# Toxoplasma gondii RNA recognition motif-containing protein (TGGT1_265530)

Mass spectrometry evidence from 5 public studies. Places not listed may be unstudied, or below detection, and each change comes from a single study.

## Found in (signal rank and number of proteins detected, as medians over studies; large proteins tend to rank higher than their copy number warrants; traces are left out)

cultured cells	rank 460 of 2600 (1 study)
tachyzoites	rank 600 of 4400 (3 studies, 440 to 610)

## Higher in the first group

cultured human cells | Toxoplasma gondii infection vs uninfected | quantified only in infected (n=6)